== GLX2-4 – Probable hydroxyacylglutathione hydrolase 2, chloroplastic, Arabidopsis thaliana ==

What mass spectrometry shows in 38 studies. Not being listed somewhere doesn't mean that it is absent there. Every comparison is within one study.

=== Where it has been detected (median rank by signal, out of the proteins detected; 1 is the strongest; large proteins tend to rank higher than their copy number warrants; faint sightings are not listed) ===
* seed: no. 1200 of 4600 (2 studies, 860 to 1500)
* cell suspension culture: no. 1300 of 4800 (1 study)
* leaf epidermis: no. 1100 of 3700 (1 study)
* leaf epidermis (Arabidopsis thaliana with Fusarium graminearum): no. 1200 of 3600 (1 study)
* cultured cells: no. 1300 of 3500 (3 studies, 1100 to 2800)
* root: no. 1800 of 6600 (5 studies, 1200 to 3200)
* shoot: no. 2100 of 5200 (4 studies, 1000 to 2200)
* seedling: no. 2200 of 5000 (11 studies, middle half 1500 to 2600)
* leaf: no. 1700 of 3000 (5 studies, 1300 to 2800)
* mature pollen: no. 2100 of 3700 (1 study)
* whole plant: no. 3000 of 4900 (3 studies, 2700 to 3200)

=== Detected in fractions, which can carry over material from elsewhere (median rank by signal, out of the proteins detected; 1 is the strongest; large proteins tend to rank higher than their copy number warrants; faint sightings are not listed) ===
* cell suspension culture, soluble fraction: no. 870 of 6000 (1 study)
* seed, polysomes: no. 1200 of 5300 (1 study)
* seed, monosomes: no. 1400 of 6300 (1 study)

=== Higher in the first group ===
* iron deficiency vs control — rosette leaves of hydroponically grown Arabidopsis thaliana Col-0 plants — 2× (n=4)
* simultaneous copper and iron deficiency vs control — rosette leaves of hydroponically grown Arabidopsis thaliana Col-0 plants — 2.2× (n=4)
* pNHP1 line vs wild type — leaves of 28-day-old Arabidopsis thaliana plants — 1.9× (n=3)
* pNHP2 line vs wild type — leaves of 28-day-old Arabidopsis thaliana plants — 1.9× (n=3)
* lon1-1 mutant vs wild type Col-0 — 8-day-old dark-grown seedlings of Arabidopsis thaliana — 1.6× (n=3)
* carbon starvation vs control with carbon — Arabidopsis thaliana Col-0 plants — 2.2× (n=4)
* nitrogen starvation vs control with nitrogen — Arabidopsis thaliana Col-0 plants — 1.6× (n=4)
* nitrogen starvation vs control with nitrogen, in atg5 knockout — Arabidopsis thaliana plants — 2.1× (n=4)
* carbon starvation vs control with carbon, in atg7 knockout — Arabidopsis thaliana plants — 1.6× (n=4); this study has 2 more such comparisons

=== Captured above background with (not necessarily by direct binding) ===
* IMTACT affinity-purified vs crude mitochondrial fraction, flower buds — mitochondria from flower buds of Arabidopsis thaliana expressing the IMTACT construct — 2.9× (n=4)
* mtIF3-HA pull-down vs wild-type control pull-down — anti-HA pull-downs from mitochondria purified from Arabidopsis thaliana — 4.7× (n=2)
* MTF BirA mitochondrial pull-down vs wild-type control pull-down — streptavidin pull-downs of mitochondria from Arabidopsis thaliana root cell cultures — 3.1× (n=3)
* mRACE pull-down of MTF-labelled mitochondria vs wild-type negative control, root cultures — mRACE affinity purifications from Arabidopsis thaliana root cultures — 3.1× (n=3)